== Thioredoxin related transmembrane protein 4 (TMX4), Chlorocebus sabaeus ==

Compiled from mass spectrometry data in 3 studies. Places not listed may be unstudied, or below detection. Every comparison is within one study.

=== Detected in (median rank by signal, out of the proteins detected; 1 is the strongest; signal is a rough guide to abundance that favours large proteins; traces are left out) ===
- COS-7 cells: no. 2200 of 7900 (1 study)
- Vero E6 cells (Chlorocebus sabaeus with Severe acute respiratory syndrome coronavirus 2): no. 2500 of 5300 (2 studies, 2200 to 2800)
- Vero E6 cells: no. 2900 of 6100 (1 study)